Title: GBB1 (Guanine nucleotide-binding protein G(I)/G(S)/G(T) subunit beta-1 isoform X1), Salmo salar

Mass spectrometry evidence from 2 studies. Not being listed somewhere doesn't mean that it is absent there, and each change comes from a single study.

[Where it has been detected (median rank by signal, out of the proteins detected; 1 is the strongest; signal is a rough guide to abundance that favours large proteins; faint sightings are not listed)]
• telencephalon — no. 86 of 9700 (1 study)
• optic tectum — no. 110 of 9400 (1 study)
• medulla oblongata — no. 140 of 9100 (1 study)
• cerebellum — no. 140 of 9300 (1 study)
• pituitary gland — no. 240 of 9400 (1 study)
• skin mucus — no. 390 of 860 (1 study)